# Saccharomyces cerevisiae TRM7 tRNA (cytidine(32)/guanosine(34)-2'-O)-methyltransferase

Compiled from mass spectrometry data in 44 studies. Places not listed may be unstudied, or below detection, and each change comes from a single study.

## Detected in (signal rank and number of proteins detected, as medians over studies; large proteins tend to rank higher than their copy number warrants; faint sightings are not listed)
- cultured cells [#1800 of 3600 (41 studies, middle half 1500 to 2000)]

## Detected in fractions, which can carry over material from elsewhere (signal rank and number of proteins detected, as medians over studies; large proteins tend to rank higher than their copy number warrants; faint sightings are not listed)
- cultured cells, cytosol [#750 of 2600 (1 study)]

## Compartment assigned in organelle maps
- cytosol [yeast cells]

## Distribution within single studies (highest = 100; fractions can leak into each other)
- fractions of cultured cells: cytosol 100, 12,000 g pellet 25, 24,000 g pellet 23, 3,000 g pellet 21, down to 78,000 g pellet 13

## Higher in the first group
- Saccharomyces cerevisiae W303-derived yeast cells | atg13 deletion vs wild type, both under nitrogen starvation | 1.6× (n=3)

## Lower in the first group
- wild-type Saccharomyces cerevisiae cells grown in SCD medium | tunicamycin (4 h) vs untreated | 1.6× (n=4)
- Saccharomyces cerevisiae chemostat cultures at dilution rate 0.2 per hour | nitrogen limitation (C/N 30) vs carbon limitation | 1.5× (n=2)
- Saccharomyces cerevisiae chemostat cultures at dilution rate 0.2 per hour | nitrogen limitation (C/N 50) vs carbon limitation | 2× (n=2)
- haploid Saccharomyces cerevisiae cells grown in SCD medium | prior heat shock vs no heat shock, 1 h glucose starvation | 1.7× (n=4)

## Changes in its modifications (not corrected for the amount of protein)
- S69 phosphorylation (P38238): Saccharomyces cerevisiae cells grown in SD medium | 8 days of starvation vs exponential growth, both untreated | quantified only in day 8 untreated (n=3)